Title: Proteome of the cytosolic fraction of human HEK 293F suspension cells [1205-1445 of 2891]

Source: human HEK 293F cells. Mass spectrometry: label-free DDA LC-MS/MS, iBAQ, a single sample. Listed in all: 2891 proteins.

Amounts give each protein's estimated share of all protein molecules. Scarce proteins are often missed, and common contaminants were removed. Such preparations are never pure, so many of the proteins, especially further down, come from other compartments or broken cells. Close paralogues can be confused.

- Cullin-1 (CUL1) | 55 ppm
- Protein HEXIM1 (HEXIM1) | 55 ppm
- Caspase-3 (CASP3) | 55 ppm
- DNA-directed RNA polymerase II subunit RPB3 (POLR2C) | 55 ppm
- Armadillo repeat-containing protein 6 (ARMC6) | 55 ppm
- Protein PRRC2C (PRRC2C) | 55 ppm
- Pyrroline-5-carboxylate reductase 3 (PYCR3) | 55 ppm
- STAM-binding protein (STAMBP) | 55 ppm
- Coiled-coil domain-containing protein 124 (CCDC124) | 55 ppm
- Nucleolysin TIAR (TIAL1) | 55 ppm
- Ras-related protein Rab-18 (RAB18) | 55 ppm
- Serine/threonine-protein phosphatase PP1-beta catalytic subunit (PPP1CB) | 55 ppm
- Cytosolic Fe-S cluster assembly factor NUBP2 (NUBP2) | 55 ppm
- U1 small nuclear ribonucleoprotein 70 kDa (SNRNP70) | 55 ppm
- Calcineurin subunit B type 1 (PPP3R1) | 54 ppm
- Stromal membrane-associated protein 1 (SMAP1) | 54 ppm
- Ubiquitin carboxyl-terminal hydrolase 11 (USP11) | 54 ppm
- Nuclear pore complex protein Nup205 (NUP205) | 54 ppm
- Calcium/calmodulin-dependent protein kinase type 1 (CAMK1) | 54 ppm
- Heterogeneous nuclear ribonucleoprotein A0 (HNRNPA0) | 54 ppm
- Protein kinase C and casein kinase substrate in neurons protein 2 (PACSIN2) | 54 ppm
- Protein CLEC16A (CLEC16A) | 53 ppm
- Copper homeostasis protein cutC homolog (CUTC) | 53 ppm
- Glycogen debranching enzyme (AGL) | 53 ppm
- Small ribosomal subunit protein mS23 (MRPS23) | 53 ppm
- Interferon-inducible double-stranded RNA-dependent protein kinase activator A (PRKRA) | 53 ppm
- Tetratricopeptide repeat protein 4 (TTC4) | 52 ppm
- Transcription elongation factor A protein-like 4 (TCEAL4) | 52 ppm
- Ubiquitin-like domain-containing CTD phosphatase 1 (UBLCP1) | 52 ppm
- FMR1-interacting protein NUFIP2 (NUFIP2) | 52 ppm
- Cystathionine beta-synthase (CBS) | 52 ppm
- RAB7A-interacting MON1-CCZ1 complex subunit 1 (RIMOC1) | 52 ppm
- CD81 antigen (CD81) | 52 ppm
- Cyclin-dependent kinase 2 (CDK2) | 52 ppm
- Actin-like protein 6A (ACTL6A) | 51 ppm
- Glucosamine 6-phosphate N-acetyltransferase (GNPNAT1) | 51 ppm
- Xaa-Arg dipeptidase (PM20D2) | 51 ppm
- Protein O-GlcNAcase (OGA) | 51 ppm
- Na(+)/H(+) exchange regulatory cofactor NHE-RF1 (NHERF1) | 51 ppm
- UBX domain-containing protein 7 (UBXN7) | 51 ppm
- Mannose-1-phosphate guanylyltransferase regulatory subunit alpha (GMPPA) | 51 ppm
- Deoxyribonuclease TATDN1 (TATDN1) | 50 ppm
- Spliceosome associated factor 3, U4/U6 recycling protein (SART3) | 50 ppm
- Partner of Y14 and mago (PYM1) | 50 ppm
- Ras-related protein Rab-6A (RAB6A) | 50 ppm
- Tumor protein D52 (H0YC42) | 50 ppm
- TRPM8 channel-associated factor 1 (TCAF1) | 50 ppm
- Inosine-5'-monophosphate dehydrogenase 1 (IMPDH1) | 50 ppm
- Protein transport protein Sec23A (SEC23A) | 49 ppm
- Medium-chain specific acyl-CoA dehydrogenase, mitochondrial (ACADM) | 49 ppm
- Peptidyl-prolyl cis-trans isomerase-like 4 (PPIL4) | 49 ppm
- Aldehyde dehydrogenase family 16 member A1 (ALDH16A1) | 49 ppm
- Spectrin beta chain, non-erythrocytic 1 (SPTBN1) | 49 ppm
- Transcription initiation factor IIB (GTF2B) | 49 ppm
- DNA polymerase delta catalytic subunit (POLD1) | 48 ppm
- Splicing regulator SDE2 (SDE2) | 48 ppm
- Glutaredoxin-1 (GLRX) | 48 ppm
- Rho GTPase-activating protein 1 (ARHGAP1) | 48 ppm
- Phosphopantothenate--cysteine ligase (PPCS) | 48 ppm
- Protein FAM50A (FAM50A) | 48 ppm
- Nucleoporin Nup37 (NUP37) | 48 ppm
- Transcription elongation factor SPT6 (SUPT6H) | 48 ppm
- General transcription factor IIH subunit 2-like protein (GTF2H2C/GTF2H2) | 48 ppm
- Glutamate--cysteine ligase catalytic subunit (GCLC) | 48 ppm
- Leucine-rich repeat-containing protein 59 (LRRC59) | 48 ppm
- Heterogeneous nuclear ribonucleoprotein H3 (HNRNPH3) | 48 ppm
- Leucine-rich repeat-containing protein 58 (LRRC58) | 48 ppm
- Adipose-secreted signaling protein (ADISSP) | 47 ppm
- HEAT repeat-containing protein 3 (HEATR3) | 47 ppm
- Exosome RNA helicase MTR4 (MTREX) | 47 ppm
- Protein misato homolog 1 (MSTO1) | 47 ppm
- Vacuolar protein sorting-associated protein 4A (VPS4A) | 47 ppm
- tRNA-splicing endonuclease subunit Sen34 (TSEN34) | 47 ppm
- RNA-binding motif, single-stranded-interacting protein 1 (RBMS1) | 47 ppm
- Tumor protein D54 (TPD52L2) | 47 ppm
- GMP reductase 2 (GMPR2) | 47 ppm
- Transducin-like enhancer protein 3 (TLE3) | 47 ppm
- UDP-N-acetylhexosamine pyrophosphorylase (UAP1) | 47 ppm
- 5'-3' exoribonuclease 2 (XRN2) | 47 ppm
- Cullin-3 (CUL3) | 47 ppm
- Trafficking protein particle complex subunit 4 (TRAPPC4) | 46 ppm
- Tripeptidyl-peptidase 2 (TPP2) | 46 ppm
- Protein NDRG1 (NDRG1) | 46 ppm
- Ribonuclease H2 subunit B (RNASEH2B) | 46 ppm
- Cyclin-dependent kinase 3 (CDK3) | 46 ppm
- Transmembrane protein 205 (TMEM205) | 46 ppm
- Serine/threonine-protein phosphatase 6 regulatory subunit 3 (PPP6R3) | 46 ppm
- Zinc phosphodiesterase ELAC protein 2 (ELAC2) | 46 ppm
- Signal recognition particle subunit SRP68 (SRP68) | 45 ppm
- Ribonuclease H2 subunit A (RNASEH2A) | 45 ppm
- Lysosome membrane protein 2 (SCARB2) | 45 ppm
- Translocating chain-associated membrane protein 1 (TRAM1) | 45 ppm
- DNA repair protein XRCC4 (XRCC4) | 45 ppm
- Proteasomal ATPase-associated factor 1 (PAAF1) | 45 ppm
- U4/U6 small nuclear ribonucleoprotein Prp31 (PRPF31) | 45 ppm
- Glycogen synthase kinase-3 alpha (GSK3A) | 45 ppm
- Splicing factor 3B subunit 4 (SF3B4) | 45 ppm
- Glutathione-specific gamma-glutamylcyclotransferase 2 (CHAC2) | 45 ppm
- Alpha- and gamma-adaptin-binding protein p34 (AAGAB) | 45 ppm
- Clathrin light chain B (CLTB) | 45 ppm
- Coatomer subunit gamma-2 (COPG2) | 45 ppm
- Ubiquitin-conjugating enzyme E2 Z (UBE2Z) | 45 ppm
- Exosome complex component MTR3 (EXOSC6) | 45 ppm
- Tubulin gamma-1 chain (TUBG1/TUBG2) | 45 ppm
- Adaptin ear-binding coat-associated protein 1 (NECAP1) | 45 ppm
- TATA element modulatory factor (TMF1) | 44 ppm
- Protein phosphatase 1F (PPM1F) | 44 ppm
- Prolyl 3-hydroxylase OGFOD1 (OGFOD1) | 44 ppm
- Tubulin alpha-1C chain (TUBA1C) | 44 ppm
- RNA polymerase II subunit A C-terminal domain phosphatase SSU72 (SSU72) | 44 ppm
- Fanconi anemia group I protein (FANCI) | 44 ppm
- Dysbindin (DTNBP1) | 44 ppm
- Cation-dependent mannose-6-phosphate receptor (M6PR) | 44 ppm
- V-type proton ATPase subunit D (ATP6V1D) | 44 ppm
- Exosome complex component RRP43 (EXOSC8) | 44 ppm
- Inositol monophosphatase 1 (IMPA1) | 44 ppm
- BUB3-interacting and GLEBS motif-containing protein ZNF207 (ZNF207) | 44 ppm
- Guanine nucleotide-binding protein-like 3 (GNL3) | 43 ppm
- Phosphatidylinositol transfer protein alpha isoform (PITPNA) | 43 ppm
- Geranylgeranyl transferase type-2 subunit alpha (RABGGTA) | 43 ppm
- Secernin-2 (SCRN2) | 43 ppm
- 5-formyltetrahydrofolate cyclo-ligase (MTHFS) | 43 ppm
- Heat shock 70 kDa protein 14 (HSPA14) | 43 ppm
- Serine/threonine-protein kinase WNK1 (WNK1) | 43 ppm
- Neurochondrin (NCDN) | 43 ppm
- tRNA (guanine-N(7)-)-methyltransferase (METTL1) | 43 ppm
- Leukocyte elastase inhibitor (SERPINB1) | 43 ppm
- SAP30-binding protein (SAP30BP) | 43 ppm
- SEC23-interacting protein (SEC23IP) | 43 ppm
- Glomulin (GLMN) | 43 ppm
- Grancalcin (GCA) | 43 ppm
- Host cell factor 1 (HCFC1) | 43 ppm
- 7-methylguanosine phosphate-specific 5'-nucleotidase (NT5C3B) | 42 ppm
- 2',5'-phosphodiesterase 12 (PDE12) | 42 ppm
- Signal transducing adapter molecule 1 (STAM) | 42 ppm
- Thiopurine S-methyltransferase (TPMT) | 42 ppm
- Nucleoporin Nup43 (NUP43) | 42 ppm
- Transmembrane protein 230 (TMEM230) | 42 ppm
- Nuclear pore glycoprotein p62 (NUP62) | 42 ppm
- E3 ubiquitin-protein ligase BRE1B (RNF40) | 41 ppm
- General transcription factor II-I (GTF2I) | 41 ppm
- Importin subunit alpha-7 (KPNA6/KPNA5) | 41 ppm
- Large ribosomal subunit protein mL38 (MRPL38) | 41 ppm
- Nuclear pore complex protein Nup50 (NUP50) | 41 ppm
- Calcium/calmodulin-dependent protein kinase type II subunit delta (CAMK2D) | 41 ppm
- Cytoplasmic FMR1-interacting protein 2 (CYFIP2) | 41 ppm
- Dynamin-2 (DNM2) | 41 ppm
- TBC1 domain family member 23 (TBC1D23) | 41 ppm
- Prefoldin subunit 3 (VBP1) | 41 ppm
- Chromobox protein homolog 1 (CBX1) | 40 ppm
- Sperm-associated antigen 7 (SPAG7) | 40 ppm
- LIM and senescent cell antigen-like-containing domain protein 1 (LIMS1/LIMS2) | 40 ppm
- Acyl-protein thioesterase 1 (LYPLA1) | 40 ppm
- Enhancer of mRNA-decapping protein 3 (EDC3) | 40 ppm
- Programmed cell death protein 4 (PDCD4) | 40 ppm
- Core histone macro-H2A.1 (MACROH2A1) | 40 ppm
- La-related protein 7 (LARP7) | 40 ppm
- Bisphosphoglycerate mutase (BPGM) | 40 ppm
- Histone chaperone ASF1B (ASF1B) | 40 ppm
- Protein phosphatase 1B (PPM1B) | 40 ppm
- Oxidized purine nucleoside triphosphate hydrolase (NUDT1) | 40 ppm
- Polyglutamine-binding protein 1 (PQBP1) | 40 ppm
- Cysteine and glycine-rich protein 1 (CSRP1) | 40 ppm
- Peptidyl-prolyl cis-trans isomerase FKBP2 (FKBP2) | 40 ppm
- COMM domain-containing protein 2 (COMMD2) | 40 ppm
- Coronin-1B (CORO1B) | 39 ppm
- Putative protein-lysine deacylase ABHD14B (ABHD14B) | 39 ppm
- LRP chaperone MESD (MESD) | 39 ppm
- Importin subunit alpha-3 (KPNA4) | 39 ppm
- Probable RNA-binding protein EIF1AD (EIF1AD) | 39 ppm
- Myc-associated zinc finger protein (MAZ) | 39 ppm
- Golgi to ER traffic protein 4 homolog (GET4) | 39 ppm
- TIMELESS-interacting protein (TIPIN) | 39 ppm
- Tyrosine-protein phosphatase non-receptor type 11 (PTPN11) | 39 ppm
- General transcription factor IIF subunit 2 (GTF2F2) | 39 ppm
- Ras-related protein Rab-5B (RAB5B) | 39 ppm
- AP-2 complex subunit alpha-1 (AP2A1) | 39 ppm
- Heterogeneous nuclear ribonucleoprotein U-like protein 1 (HNRNPUL1) | 39 ppm
- BRI3-binding protein (BRI3BP) | 39 ppm
- Probable ATP-dependent RNA helicase DDX46 (DDX46) | 38 ppm
- Dynactin subunit 6 (DCTN6) | 38 ppm
- Bystin (BYSL) | 38 ppm
- Telomeric repeat-binding factor 2-interacting protein 1 (TERF2IP) | 38 ppm
- Astrocytic phosphoprotein PEA-15 (PEA15) | 38 ppm
- Gem-associated protein 7 (GEMIN7) | 38 ppm
- Importin-8 (IPO8) | 38 ppm
- Gamma-taxilin (TXLNG) | 38 ppm
- Syntenin-1 (SDCBP) | 38 ppm
- Protein AAR2 homolog (AAR2) | 38 ppm
- V-type proton ATPase subunit H (ATP6V1H) | 38 ppm
- Uridine-cytidine kinase 2 (UCK2) | 38 ppm
- Deoxyribose-phosphate aldolase (DERA) | 38 ppm
- Cyclin-dependent kinase inhibitor 2A (CDKN2A/CDKN2B) | 38 ppm
- Clustered mitochondria protein homolog (CLUH) | 38 ppm
- Actin-related protein 2/3 complex subunit 3 (ARPC3) | 38 ppm
- U6 snRNA-associated Sm-like protein LSm4 (LSM4) | 38 ppm
- Trafficking protein particle complex subunit 3 (TRAPPC3) | 38 ppm
- mRNA export factor RAE1 (RAE1) | 37 ppm
- Secretory carrier-associated membrane protein 2 (SCAMP2) | 37 ppm
- Large ribosomal subunit protein uL14m (MRPL14) | 37 ppm
- Serine/threonine-protein kinase PAK 1 (PAK1) | 37 ppm
- Phospholipase A-2-activating protein (PLAA) | 37 ppm
- Nuclear protein localization protein 4 homolog (NPLOC4) | 37 ppm
- Chronophin (PDXP) | 37 ppm
- Vasodilator-stimulated phosphoprotein (VASP) | 37 ppm
- Large ribosomal subunit protein mL48 (MRPL48) | 37 ppm
- 1,4-alpha-glucan-branching enzyme (GBE1) | 37 ppm
- Oxysterol-binding protein 1 (OSBP) | 37 ppm
- Glia maturation factor beta (GMFB) | 37 ppm
- Synaptosomal-associated protein 23 (SNAP23) | 37 ppm
- Ubiquitin carboxyl-terminal hydrolase 39 (USP39) | 37 ppm
- RNA-binding protein PNO1 (PNO1) | 37 ppm
- Synaptogyrin-2 (SYNGR2) | 36 ppm
- Triokinase/FMN cyclase (TKFC) | 36 ppm
- Chitinase domain-containing protein 1 (CHID1) | 36 ppm
- Peptidyl-prolyl cis-trans isomerase FKBP10 (FKBP10) | 36 ppm
- Spartin (SPART) | 36 ppm
- Selenocysteine-specific elongation factor (EEFSEC) | 36 ppm
- Protoporphyrinogen oxidase (PPOX) | 36 ppm
- Glutathione S-transferase Mu 2 (GSTM2) | 36 ppm
- GPI-anchor transamidase component PIGT (PIGT) | 36 ppm
- Kinesin light chain 2 (KLC2) | 36 ppm
- DNA repair protein RAD50 (RAD50) | 36 ppm
- Sequestosome-1 (SQSTM1) | 36 ppm
- Protein PAXX (PAXX) | 36 ppm
- Septin-8 (SEPTIN8) | 36 ppm
- Deoxycytidine kinase (DCK) | 35 ppm
- EF-hand domain-containing protein D2 (EFHD2/EFHD1) | 35 ppm
- tRNA (guanine(6)-N(2))-methyltransferase THUMP3 (THUMPD3) | 35 ppm
- Large ribosomal subunit protein uL23m (MRPL23) | 35 ppm
- Ribonuclease H2 subunit C (RNASEH2C) | 35 ppm
- Erlin-2 (ERLIN2) | 35 ppm
- Serine/threonine-protein kinase B-raf (BRAF) | 35 ppm
- SWI/SNF-related matrix-associated actin-dependent regulator of chromatin subfamily A member 5 (SMARCA5) | 35 ppm
- Serine/threonine-protein phosphatase CPPED1 (CPPED1) | 35 ppm
- Small nuclear ribonucleoprotein-associated protein N (SNRPN/SNRPB) | 34 ppm
- Programmed cell death protein 10 (PDCD10) | 34 ppm
- Ribonuclease P protein subunit p30 (RPP30) | 34 ppm
- Serine/threonine-protein kinase Nek9 (NEK9) | 34 ppm
- NAD-dependent protein deacetylase sirtuin-2 (SIRT2) | 34 ppm
- tRNA (guanine(26)-N(2))-dimethyltransferase (TRMT1) | 34 ppm